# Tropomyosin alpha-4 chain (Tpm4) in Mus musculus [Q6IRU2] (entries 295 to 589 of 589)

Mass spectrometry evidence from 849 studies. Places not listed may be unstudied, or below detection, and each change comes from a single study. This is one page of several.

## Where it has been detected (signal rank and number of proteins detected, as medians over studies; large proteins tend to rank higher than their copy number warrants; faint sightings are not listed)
  neural retina | #1600 of 6200 (2 studies, 1600 to 1700)
  hepatocytes | #1500 of 5300 (4 studies, 500 to 2700)
  right atrium | #1600 of 5500 (2 studies, 310 to 2800)
  round spermatids | #1500 of 5200 (1 study)
  full-grown oocytes | #1200 of 3200 (2 studies, 1000 to 1400)
  spinal cord | #1200 of 3300 (5 studies, 910 to 1700)
  brain | #1500 of 5100 (39 studies, middle half 1100 to 2000)
  cerebellum | #1300 of 3600 (11 studies, middle half 1000 to 1500)
  olfactory bulb | #1300 of 3600 (3 studies, 1200 to 2500)
  gastrocnemius muscle | #1300 of 3400 (5 studies, 53 to 2300)
  thalamus | #2200 of 8800 (1 study)
  hippocampal neurons | #2000 of 7300 (2 studies, 1100 to 2900)
  cortical thymic epithelial cells | #1300 of 2900 (1 study)
  visceral adipose tissue | #1900 of 6300 (2 studies, 1300 to 2500)
  prefrontal cortex | #1800 of 5600 (4 studies, 1500 to 3000)
  testis | #2100 of 6600 (6 studies, 1200 to 3500)
  striatum | #1900 of 5700 (7 studies, 590 to 2700)
  hippocampus | #1700 of 4400 (34 studies, middle half 1300 to 2200)
  retinal progenitor cells | #1800 of 4700 (1 study)
  B16 cells | #2000 of 5600 (1 study)
  cortex | #1700 of 4200 (3 studies, 1500 to 3800)
  gastric epithelial cells | #1800 of 4400 (1 study)
  cancer-associated fibroblasts | #2100 of 5500 (1 study)
  cerebral cortex | #2000 of 5000 (13 studies, middle half 1700 to 2200)
  Ba/F3 cells | #2100 of 5300 (2 studies, 1800 to 2400)
  lineage-negative bone marrow cells | #1800 of 4000 (1 study)
  leukemia stem cells | #2200 of 6100 (2 studies, 250 to 4200)
  corpus callosum | #2000 of 5100 (2 studies, 1900 to 2100)
  sperm | #1900 of 4600 (2 studies)
  preMegE bone marrow progenitors | #1900 of 4200 (1 study)
  morula | #1900 of 4300 (2 studies, 1100 to 2800)
  gastruloids | #2200 of 5000 (1 study)
  cultured hippocampal neurons | #2100 of 4400 (1 study)
  mixed forebrain culture | #1800 of 3300 (1 study)
  spermatocytes | #2700 of 7000 (1 study)
  oocytes and preimplantation embryos | #1700 of 2600 (1 study)
  subcutaneous adipose tissue | #3100 of 8700 (1 study)
  dentate gyrus granule cell layer | #2100 of 3700 (1 study)
  frontal cortex | #2500 of 5400 (2 studies, 2400 to 2700)
  hippocampal CA pyramidal cell layer | #2200 of 3800 (1 study)
  Hoxb8-derived neutrophils | #2200 of 3900 (1 study)
  rectus femoris muscle | #1800 of 2700 (1 study)
  small intestine epithelium | #2300 of 4200 (2 studies, 1400 to 3200)
  mini-oocytes | #3000 of 6000 (1 study)
  dentate gyrus | #2400 of 3800 (2 studies, 2000 to 2900)
  Hoxb8 progenitor cells | #2800 of 4800 (1 study)
  IMG microglial cells | #3600 of 7700 (2 studies, 3300 to 4000)
  hippocampal graft (Homo sapiens with Mus musculus) | #3600 of 7600 (1 study)
  MII oocytes | #3100 of 5200 (2 studies, 3000 to 3200)
  nucleus accumbens | #3100 of 5400 (1 study)
  late 2-cell embryo | #3200 of 5200 (2 studies, 3100 to 3300)
  late 1-cell embryo | #3300 of 5200 (2 studies, 3300 to 3400)

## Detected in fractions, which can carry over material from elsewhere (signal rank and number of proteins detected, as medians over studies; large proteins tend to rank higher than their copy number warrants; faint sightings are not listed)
  brain microvessels, microvascular fragments | #37 of 9100 (1 study)
  lung, nuclear extract | #68 of 7400 (1 study)
  prostate dorsolateral lobe, extracellular matrix | #29 of 1200 (1 study)
  astrocytes, culture medium | #51 of 3400 (1 study)
  9091 pancreatic cancer cells, culture medium | #51 of 2700 (1 study)
  small intestinal epithelial cells, cytosol | #75 of 4900 (1 study)
  C2C12 cells, nucleus | #86 of 5800 (1 study)
  iKras PDAC cells, OOPS organic phase | #59 of 2600 (1 study)
  embryonic fibroblasts, culture medium | #74 of 2300 (2 studies, 58 to 90)
  mesothelial cells, cytosol | #100 of 4200 (1 study)
  dermal fibroblasts, culture medium | #62 of 1200 (2 studies, 60 to 63)
  brain endothelial cells, culture medium | #86 of 2000 (1 study)
  C2C12 cells, cytoplasm | #170 of 6900 (1 study)
  primary myoblasts, cytoplasm | #130 of 3800 (1 study)
  small intestinal epithelial cells, membranes | #200 of 6400 (1 study)
  embryonic fibroblasts, cytoplasm | #110 of 2000 (1 study)
  dental epithelium, nucleus | #110 of 2000 (1 study)
  4T1 cells, extracellular vesicles | #86 of 1100 (1 study)
  gonadal white adipocytes, culture medium | #220 of 6900 (1 study)
  kidney, nuclear extract | #240 of 7200 (1 study)
  3T3-J2 fibroblasts, culture medium | #92 of 1100 (1 study)
  pancreatic cancer cells, culture medium | #160 of 2800 (1 study)
  C2C12 myotubes, culture medium | #110 of 1200 (1 study)
  GT1-7 cells, mitochondria | #180 of 3400 (1 study)
  hepatic stellate cells, membranes | #220 of 3900 (1 study)
  8661 pancreatic cancer cells, culture medium | #180 of 2600 (1 study)
  4T1 cells, microvesicles | #81 of 460 (1 study)
  GT1-7 cells, light organelle pellet | #240 of 3500 (1 study)
  iKras PDAC cells, RNA-bound proteins (OOPS interface) | #190 of 2200 (1 study)
  cortical cultures, culture medium (Mus musculus with Human alphaherpesvirus 1) | #220 of 2600 (1 study)
  lung, insoluble fraction | #200 of 2000 (1 study)
  reprogrammed hepatocytes, culture medium | #190 of 1700 (1 study)
  hepatic stellate cells, cytosol | #260 of 3100 (1 study)
  cytotoxic T cells, culture medium | #150 of 1000 (1 study)
  brain, RNA-bound proteins (XRNAX) | #120 of 670 (1 study)
  hepatocytes, culture medium | #170 of 1400 (1 study)
  E0771 LM2 cells, plasma membrane | #290 of 3300 (1 study)
  pancreas, soluble fraction | #330 of 4000 (1 study)
  MC3T3-E1 cells, matrix vesicles | #230 of 1600 (1 study)
  Renca cells, extracellular vesicles | #170 of 840 (1 study)
  bone marrow-derived macrophages, culture medium | #210 of 1200 (1 study)
  cortical cultures, culture medium | #310 of 2500 (1 study)
  MC38 cells, culture medium | #260 of 1800 (1 study)
  heart left ventricle, soluble fraction | #390 of 3800 (1 study)
  embryonic fibroblasts, membranes | #390 of 3700 (1 study)
  dermal microvascular endothelial cells, extracellular vesicles | #380 of 3300 (1 study)
  bone marrow, cytoplasm | #570 of 7300 (1 study)
  Neuro-2a cells, insoluble fraction | #190 of 800 (1 study)
  lung, soluble fraction | #320 of 1900 (1 study)
  SCLC cells, extracellular vesicles | #360 of 2300 (1 study)
  heart, mitochondria | #340 of 2000 (1 study)
  striatum, synaptosomes | #680 of 7800 (1 study)
  placenta, extracellular vesicles | #270 of 1200 (1 study)
  RAW264.7 cells, extracellular vesicles | #240 of 930 (1 study)
  pancreas, extracellular matrix-enriched fraction | #280 of 1200 (1 study)
  blood plasma, extracellular vesicles | #290 of 1200 (2 studies, 160 to 420)
  heart, membranes | #610 of 4900 (1 study)
  bone marrow neutrophils, neutrophil extracellular traps (Mus musculus with SFTS virus) | #590 of 4200 (1 study)
  lung, extracellular vesicles | #480 of 2600 (1 study)
  MIN6 cells, culture medium | #300 of 1100 (1 study)
  epiblast stem cells, chromatin | #600 of 4000 (1 study)
  cancer-associated fibroblasts, culture medium | #590 of 3400 (1 study)
  liver, post-nuclear supernatant | #640 of 3800 (1 study)
  liver, nuclear extract | #840 of 6500 (1 study)
  mesothelial cells, membranes | #810 of 6000 (1 study)
  cytotoxic T cells, extracellular vesicles | #430 of 1500 (1 study)
  MH-S cells, extracellular vesicles | #720 of 4300 (1 study)
  brain endothelial cells, extracellular vesicles | #850 of 4900 (1 study)
  bone marrow neutrophils, neutrophil extracellular traps | #840 of 4600 (1 study)
  tail tendon, soluble fraction | #620 of 2600 (1 study)
  embryonic stem cells, cytosol | #710 of 3300 (1 study)
  early differentiated embryonic stem cells, chromatin | #800 of 4200 (1 study)
  embryonic stem cells, nucleus | #710 of 3100 (1 study)
  T-cell blasts, T-cell immunological synaptosomes | #760 of 3300 (1 study)
  spinal cord, insoluble fraction | #880 of 3800 (1 study)
  cerebral cortex, cytosol | #1300 of 8200 (1 study)
  hippocampus, cytosol | #1400 of 7800 (1 study)
  embryonic stem cells, mitotic chromosomes | #920 of 3100 (1 study)
  brain and spinal cord, myelin | #1100 of 4400 (1 study)
  stem cells, chromatin | #1300 of 4600 (1 study)
  liver, cytoplasm | #1600 of 6600 (1 study)
  brain, synaptoneurosomes | #1300 of 4300 (1 study)
  hippocampus, synaptosomes | #1800 of 8100 (1 study)
  cerebral cortex, synaptosomes | #1900 of 8100 (1 study)
  cerebral cortex, synaptoneurosomes | #2000 of 8600 (1 study)
  bone marrow, membranes | #2400 of 8500 (1 study)

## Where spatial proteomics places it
  actin cytoskeleton | kidney, liver, tibialis anterior muscle, E14TG2a cells
  cytosol | RAW264.7 cells

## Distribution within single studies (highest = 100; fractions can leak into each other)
  mesangial cells 100, glomerular endothelial cells 18, podocytes 8
  lung 100, spleen 27, thymus 11, kidney 1
  blastocyst 100, morula 29, late 1-cell embryo 21, MII oocytes 20, down to 8-cell embryo 16
  cultured microglia 100, BV-2 cells 16, microglia 4
  kidney 100, liver 35, brain 32
  lung 100, kidney 85, large intestine 48, subcutaneous white adipose tissue 45, down to brain 11
  sciatic nerve 100, paw skin 51, dorsal root ganglion 22, dorsal spinal cord 21
  fractions of neural stem cells: cytosol 100, whole 55, nucleus 17
  septum 100, cerebellum 98, tectum 86, striatum 67, down to olfactory bulb 29
  fractions of 4T1 cells: large extracellular vesicles 100, 2800 g pellet 92, motile vesicles 85, blebbisomes 85, down to small extracellular vesicles 9

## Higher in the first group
  aorta arch of adult male Ldlr-/- mice; high-fat diet vs normal chow diet: 2.2x (n=5)
  aorta segments of adult male Apoe-/- mice; angiotensin II infusion vs saline: 2.6x (n=48)
  aorta segments of adult male Ldlr-/- mice; angiotensin II infusion vs saline: 2.1x (n=48)
  aorta of Ldlr-deficient mice; high-fat diet vs regular chow diet, 3 months: 1.9x (n=4)
  aorta of Ldlr-deficient mice; high-fat diet vs regular chow diet, 6 months: 2.3x (n=4)
  whole aorta of Srf-floxed mice treated with tamoxifen; smooth muscle Srf knockout vs Cre-negative control: 2.5x (n=6)
  whole aorta of Srf-floxed mice treated with tamoxifen; angiotensin II infusion vs no angiotensin II, in control mice: 1.9x (n=6)
  primary B cells from mouse lymph nodes, activated in culture; rapamycin vs no rapamycin, both with anti-IgM + anti-CD40 + IL-4: 1.5x (n=3)
  splenic CD23+ B cells from mice, purified and stimulated in vitro; TLR9 ligand added vs none, in wild-type B cells stimulated with anti-IgM and anti-CD40: 1.4x (n=4)
  blastocysts from C57BL/6J female x PWK/PhJ male mice, cultured in vitro from 8-cell embryos vs full-grown oocytes of C57BL/6J female mice; blastocyst vs full-grown oocyte: 20x (n=2)
  cytoplasmic fraction of bone marrow cells from INR leukemic mice co-cultured with bone marrow endothelial cells; Compound 27 Elovl1 inhibitor (5 days) vs vehicle: 1.6x (n=3)
  decellularized extracellular matrix of colon from mice; DSS colitis day 10 vs healthy: 1.8x (n=5)
  corpus callosum of mice; lysolecithin lesion at 7 dpi vs no injection: 2x (n=4)
  corpus callosum of mice; lysolecithin lesion at 14 dpi vs no injection: 1.9x (n=5)
  duodenum of adult MCPT5WT x ST2f/f littermate control mice; Hpb infection (day 14) vs naive, in control mice: 1.7x (n=4)
  mouse embryonic stem cells (E14TG2a) differentiated towards epiblast-like cells; 72 h of epiblast-like cell induction vs untreated: 1.7x (n=4)
  mouse E14Tg2a embryonic stem cells; serum/LIF steady state vs 2iL ground state: 1.8x (n=3)
  mouse CCE embryonic stem cells; Lsd1 knockout vs wild type: 1.7x (n=4)
  epididymal visceral white adipose tissue of mice; 8 weeks high-fat diet vs 8 weeks regular chow: 1.8x (n=5)
  mouse EPP2 pancreatic cancer cells with doxycycline-induced Cas9; Elp3 knockout vs control, both DMSO: 1.8x (n=5)
  mouse EPP2 pancreatic cancer cells with doxycycline-induced Cas9; 50 nM rapamycin (40 h) vs DMSO in control cells: 1.9x (n=5)
  femoral diaphysis of C57BL/6J mice flown on the International Space Station; microgravity vs artificial 1 g, both during spaceflight: 5.2x (n=5)
  mouse embryonic stem cell-derived gastruloids; 96 h vs 0 h: 2.2x (n=3)
  mouse embryonic stem cell-derived gastruloids; 120 h vs 0 h: 2.6x (n=3)
  medium conditioned for 24 h by gonadal white adipose tissue adipocytes from high-fat-diet-fed mice; medium from Atg7 knockout adipocytes vs medium from wild type adipocytes, both on high-fat diet: 2.1x (n=4)
  heart tissue of mice; heterozygous Chchd10 mutant knock-in vs wild type: 1.4x (n=4)
  neutrophils differentiated from mouse Hoxb8 cells for 4 days vs mouse Hoxb8 cell-derived progenitors, before differentiation; day 4 neutrophils vs day 0 progenitors, control cells: 1.6x (n=3)
  immortalized adult-derived mouse microglial (IMG) cells; LPS (24 h) vs untreated, in wild type cells: 1.7x (n=3)
  immortalized bone-marrow-derived macrophages from mice; Pam3CSK4 (100 ng/mL, 6 h) vs untreated: 1.5x (n=3)
  immortalized bone-marrow-derived macrophages from mice; extracellular Kdo2-lipid A (1 ng/mL, 24 h) vs untreated: 1.6x (n=3)
  immortalized bone-marrow-derived macrophages from mice; Pam3CSK4 priming then transfected Kdo2-lipid A vs untreated: 1.5x (n=3)
  immortalized mouse macrophages (wild type); LPS (24 h) vs untreated: 1.8x (n=3)
  kidney of adult mice; unilateral ureteral obstruction vs sham operation: 5.4x (n=5)
  whole lenses of postnatal day 1 C57BL/6J mice; K6W-Ub transgenic vs wild type, at postnatal day 1: 1.5x (n=3)
  liver of C57BL/6N-background mice; Apc/Smad4 intestinal cancer cachexia vs wild-type littermates, males: 1.4x (n=2)
  liver of BALB/c nude mice; SEKI melanoma xenograft cachexia vs tumour-free controls, females: 1.3x (n=2)
  liver of BALB/c nude mice; SEKI melanoma xenograft cachexia vs tumour-free controls, males: 1.3x (n=2)
  liver of male C57BL/6 mice; CCl4 vs olive oil control: 2.2x (n=3)
  livers of adult female mice after 24 h fasting; hepatocyte Tsc1 knockout with RagA GTP vs wild type: 1.7x (n=4)
  liver of mice; advanced NASH (fibrotic) vs normal: 1.9x (n=8)
  liver of Ldlr-deficient mice; high-fat diet vs regular chow diet, 3 months: 2.1x (n=6)
  liver of Ldlr-deficient mice; high-fat diet vs regular chow diet, 6 months: 1.8x (n=6)
  liver of mice; old (19-21 months) vs young adult (3-4 months): 1.9x (n=5)
  cytoplasmic fraction of livers from 3-month-old C57BL/6 mice; hepatocyte-specific Atg7 knockout vs control: 2.7x
  liver of adult male mice; fast food-mimicking diet vs low-fat diet, both at 22 °C for 24 weeks: 2x (n=6)
  mouse lung tumor-derived cells expressing Eml4-Alk variant 1; lorlatinib vs DMSO: 2.7x (n=4)
  mouse lung tumor-derived cells expressing Eml4-Alk variant 3; lorlatinib vs DMSO: 3.6x (n=4)
  mouse macrophages in culture; Neisseria OMVs (50 µg/mL, 24 h) vs PBS: 1.6x (n=3)
  acutely isolated (CD11b MACS) microglia from mice; Cln3Δex7/8 homozygous vs control, at 12 months of age: 1.7x (n=4)
  oocyte-like cells (mini-oocytes) induced in culture from mouse embryonic stem cells vs fully grown oocytes collected from ovaries of mice; 8F mini-oocytes (day 21) vs in vivo fully grown oocytes: 2.5x (n=3)
  mouse oocytes and preimplantation embryos; morula vs 8-cell embryo: 1.7x (n=3)
  mouse NIH-3T3 fibroblasts; valinomycin vs vehicle: 1.9x (n=3)
  NIH3T3 mouse fibroblast stable clones expressing human Erk1; Erk1 R84H vs wild-type Erk1, day 1: 1.5x (n=3)
  NIH3T3 mouse fibroblast stable clones expressing human Erk1; Erk1 R84H vs wild-type Erk1, day 3: 1.5x (n=3)
  oocytes isolated from mouse ovaries; postnatal day 15 vs day 10: 4.1x (n=6)
  pancreas of mice; cerulein-induced acute pancreatitis vs sham: 1.7x (n=6)
  pancreatic islets of female mice; beta-cell Vps41 knockout vs floxed control: 1.6x (n=3)
  neural retina of mice; AdipoR1 knockout vs wild type: 1.7x (n=6)
  retinas of young adult C57BL/6J mice raised in the dark until P28 then in cyclic light; rd10 retinal degeneration vs wild type: 1.8x (n=6)
  right ventricle of mice; Pkp2 conditional knockout vs control: 2.4x (n=5)
  right ventricle of adult mice; high-fat diet, L-NAME and chronic hypoxia vs standard chow diet: 2x (n=4)
  right ventricle of adult mice; chronic hypoxia vs standard chow diet (normoxia): 1.7x (n=4)
  right ventricle of adult mice; chronic hypoxia added to high-fat diet and L-NAME vs high-fat diet and L-NAME alone: 1.9x (n=5)
  flow-sorted splenic CD4+ T cells from Plasmodium chabaudi-infected mice at day 6 of infection; activated (CD11a-positive) vs control (CD11a-negative) CD4+ T cells, in wild-type mice: 2.5x (n=3)
  flow-sorted splenic CD4+ T cells from Plasmodium chabaudi-infected mice at day 6 of infection; activated (CD11a-positive) vs control (CD11a-negative) CD4+ T cells, in P2rx7 knockout mice: 2x (n=3)
  superior mesenteric artery of 14-week-old mice; smooth muscle-specific LRP1 knockout vs wild type: 9.5x (n=4)
  tears of adult female mice; corneal abrasion (18 h) vs basal, in Pax6+/+ mice: 1.7x (n=5)
  tears of adult female mice; Pax6+/- mutant vs Pax6+/+ control, basal tears: 1.6x (n=5)
  testis of 11-month-old male mice; human aromatase overexpression (AROM+) vs wild type: 3.4x (n=3)

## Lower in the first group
  secreted proteins in concentrated culture supernatant of mouse 9091 pancreatic cancer cells; trametinib plus nintedanib (3 days) vs untreated: 1.6x (n=3)
  primary B cells from mouse lymph nodes, activated in culture; LPS + IL-4 stimulation vs naive: 1.7x (n=3)
  B cells purified from lymph nodes of adult C57BL/6 mice; anti-IgM + IL-4 (40 h) vs naive: 1.6x (n=3)
  single pre-implantation mouse embryos; FOXO inhibitor vs none, both under mTOR inhibitor for 2 days: 1.6x (n=5)
  single pre-implantation mouse embryos; FOXO inhibitor vs none, both under mTOR inhibitor for 5 days: 1.9x (n=4)
  blood plasma of C57BL/6 (Black) mice; 5 days after Trypanosoma brucei brucei infection vs before infection, in control Black mice: 8.7x (n=4)
  blood plasma of haptoglobin-knockout mice; 5 days after Trypanosoma brucei brucei infection vs before infection, in haptoglobin-knockout mice: 5.5x (n=4)
  flow-sorted bone marrow neutrophils of adult mice; Candida albicans infection (5 days) vs PBS injection: 2.5x (n=3)
  brain of C57BL/6J mice; 4 weeks vs 1 week of age: 1.5x (n=9)
  primary CD4+ T cells from mice transduced with an empty vector; CD3/CD28 activation for 48 h vs non-stimulated, empty vector: 1.6x (n=4)
  EpCAM+ colonic epithelial cells sorted from distal colon of C57BL/6 mice; wild-type C. rodentium-attached cells (6 dpi) vs uninfected: 1.7x (n=3)
  EpCAM+ colonic epithelial cells sorted from distal colon of C57BL/6 mice; CRM12 C. rodentium-attached cells (6 dpi) vs uninfected: 1.6x (n=3)
  cultured mouse cells with wild-type ZNG1; Beng50 vs untreated, wild-type cells: 1.6x (n=4)
  cultured mouse cells with mutant ZNG1 vs cultured mouse cells with wild-type ZNG1; ZNG1 mutant vs wild type, both with Beng50: 1.7x (n=4)
  mouse embryonic fibroblasts and early iPSC colonies during reprogramming with Yamanaka factors; day 3 vs day 0 of reprogramming, wild-type: 2x (n=3)
  mouse embryonic fibroblasts and early iPSC colonies during reprogramming with Yamanaka factors; day 3 vs day 0 of reprogramming, CYLD-deficient: 3.1x (n=3)
  conditioned Opti-MEM medium (secretome) of doxycycline-induced Cas9 mouse embryonic fibroblasts; Dmxl1 and Dmxl2 double knockout vs control sgRNA: 1.9x (n=5)
  mouse E14Tg2a embryonic stem cells; epiblast-like stem cells (72 h) vs 2iL ground state: 1.8x (n=3)
  mouse E14Tg2a embryonic stem cells; 2iL to serum/LIF for 3 days vs 2iL: 1.8x (n=3)
  mouse E14Tg2a embryonic stem cells; CHIR99021 only (PD0325901 withdrawn) for 1 day vs 2iL: 1.5x (n=3)
  mouse CCE embryonic stem cells; wild-type LSD1 rescue vs Lsd1 knockout: 1.6x (n=4)
  mouse CCE embryonic stem cells; catalytic-mutant LSD1 (A540E/K662A) rescue vs Lsd1 knockout: 1.7x (n=4)
  mouse embryonic stem cell-derived gastruloids; 48 h vs 0 h: 1.8x (n=3)
  mouse embryonic stem cell-derived gastruloids; 72 h vs 0 h: 1.6x (n=3)
  ultrapure mitochondria isolated from hearts of 17-week-old mice; Ssbp1 knockout vs control: 1.6x (n=5)
  immortalized bone-marrow-derived macrophages from mice; extracellular lipid IVa vs extracellular Kdo2-lipid A (1 ng/mL, 24 h): 1.6x (n=3)
  mini-gut organoids grown from mouse Lgr5+ intestinal stem cells in Matrigel; differentiated enterocyte-like state (Wnt inhibition with IWP-2) vs crypt-like state (Wnt stimulation with CHIR99021): 1.6x (n=3)
  mini-gut organoids grown in Matrigel from mouse Lgr5+ intestinal stem cells; differentiated (Wnt inhibition, IWP-2) vs crypt-like (Wnt stimulation, CHIR99021): 1.6x (n=3)
  kidney of C57BL/6J mice; 4 weeks vs 1 week of age: 1.7x (n=10)
  whole lenses of postnatal day 1 C57BL/6J mice vs whole lenses of embryonic day 15.5 C57BL/6J mice; postnatal day 1 vs embryonic day 15.5, wild type: 1.4x (n=3)
  liver of male C57BL/6 mice; NPLC0393 vs no NPLC0393, both with CCl4: 1.7x (n=3)
  liver of C57BL/6J mice; 4 weeks vs 1 week of age: 1.7x (n=10)
  cultured primary mouse mast cells; IgE and IL-4 vs untreated: 2x (n=4)
  mouse embryonic fibroblast (MEF) cells; osmotic stress (sucrose 450 mosm/L, 24 h) vs control medium, both mock transfected: 1.8x (n=5)
  oocyte-like cells (mini-oocytes) induced in culture from mouse embryonic stem cells vs fully grown oocytes collected from ovaries of mice; 4F mini-oocytes (day 21) vs in vivo fully grown oocytes: 3.9x (n=3)
  neocortex lysate of CD-1 mice; E15.5 vs E14: 2x (n=3)
  oocytes isolated from mouse ovaries; postnatal day 21 vs day 15: 1.5x (n=6)
  back skin of adult mice; zileuton vs vehicle gel, both with imiquimod: 1.6x (n=6)
  sorted male germ cells from mouse testis; zygotene vs leptotene spermatocytes: 2.9x (n=3)
  sorted male germ cells from mouse testis; early pachytene vs zygotene spermatocytes: 1.6x (n=3)

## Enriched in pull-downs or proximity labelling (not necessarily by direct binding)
  co-immunoprecipitates from cultured mouse hippocampal neurons (DIV 20); alpha-adducin pull-down vs control IgG: quantified only in adducin bait (n=2)
  anti-V5 immunoprecipitates from mouse embryonic fibroblasts expressing V5-tagged ETV1; V5-ETV1 anti-V5 pull-down vs V5 peptide-competed control: 3.1x (n=2)
  anti-HDAC6 pull-downs from mouse fibroblast cells; HDAC6 pull-down in wild-type vs HDAC6 knockout cells, both treated with cytochalasin D: 41x (n=3)
  anti-HDAC6 pull-downs from mouse fibroblast cells; HDAC6 pull-down in wild-type vs HDAC6 knockout cells, both treated with MG132: 110x (n=3)
  anti-GFP pull-downs from mouse fibroblasts expressing EGFP-tagged bait; EGFP-Fis1 pull-down vs EGFP-OMP25 pull-down: 3.1x (n=3)
  anti-GR chromatin pull-downs from liver of mice on a high-fat diet vs anti-IgG chromatin pull-downs from liver of mice on a high-fat diet; GR ChIP vs IgG ChIP, high-fat diet: quantified only in HF GR (n=3)
  anti-FLAG pull-downs from conditionally immortalized mouse podocytes (hsMPs) expressing 3XFLAG-tagged protein; 3XFLAG-YAP pull-down vs 3XFLAG-Ruby pull-down: quantified only in YAP bait (n=5)
  anti-FLAG pull-downs from conditionally immortalized mouse podocytes (hsMPs) expressing 3XFLAG-tagged protein; 3XFLAG-TAZ pull-down vs 3XFLAG-Ruby pull-down: quantified only in TAZ bait (n=5)

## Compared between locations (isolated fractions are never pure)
  extracellular vesicles from mouse 4T1 breast cancer cells; MoVes vs small EVs: 10x higher (n=3)
  Mus musculus; brain capillary fraction vs whole brain lysate: 9.3x higher (n=4)
  Mus musculus; isolated brain endothelial cells vs full brain tissue: 11x higher (n=4)
  Mus musculus synaptic membranes; cerebellum vs hippocampus, males: 9.6x higher (n=4)
  Mus musculus; cerebellum vs frontal cortex: 2.2x higher (n=8)
  Mus musculus; GFP-positive interneurons vs GFP-negative cells, both from sham mice: 2.4x lower (n=6)
  Mus musculus; GFP-positive interneurons vs GFP-negative cells, both sham: 4.1x lower (n=6)
  FACS-sorted cells from mouse embryonic stem cell-derived gastruloids; BFP-positive vs reporter-negative cells: 2.7x lower (n=3)
  Mus musculus; kidney vs brain: 3.1x higher (n=2)
  Mus musculus nuclear extract; kidney vs liver, ZT4: 4x higher (n=3)
  Mus musculus nuclear extract; kidney vs liver, ZT7: 3.9x higher (n=3)
  Mus musculus; lung vs kidney: 260x higher (n=3)
  Mus musculus membranes; lung vs liver: 64x higher (n=3)
  Mus musculus nuclear extract; lung vs liver, ZT7: 16x higher (n=3)
  Mus musculus nuclear extract; lung vs liver, ZT10: 15x higher (n=3)
  Mus musculus; mesangial cells vs endothelial cells: 5.5x higher (n=5)
  mouse neural stem cells; nucleus vs whole cell input: 3.3x lower (n=4)
  mouse neural stem cells; nucleus vs cytosol: 5.6x lower (n=4)
  Mus musculus; sorted mast cells vs total peritoneal exudate cells: 2x lower (n=6)
  Mus musculus; pDC vs cDC1: 1.5x lower (n=4)
  Mus musculus; podocytes vs endothelial cells: 1.9x lower (n=5)
  Mus musculus; epithelial cell-enriched fraction vs whole jejunum tissue: 2.3x lower (n=9)
  Mus musculus T-cell blasts; TIS vs parental cell lysate: 1.6x higher (n=3)
  Mus musculus; thymus vs spleen: 2.8x lower (n=3)

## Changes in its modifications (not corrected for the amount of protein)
  S170 phosphorylation (Q6IRU2): mouse 3T3-L1 adipocytes differentiated in culture; chronic insulin vs untreated, both insulin-stimulated: 1.7x higher (n=4)
  S170 phosphorylation (Q6IRU2): mouse 3T3-L1 adipocytes differentiated in culture; TNF vs untreated, both insulin-stimulated: 5.8x higher (n=4)
  S170 phosphorylation (Q6IRU2): mouse 3T3-L1 adipocytes differentiated in culture; TNF vs untreated, both unstimulated: 3.3x higher (n=4)
  T216 phosphorylation (Q6IRU2): ULK1/ULK2 double knockout mouse embryonic fibroblasts; HBSS starvation (1 h) vs fed DMEM, in ULK1-re-expressing cells: 1.6x higher (n=5)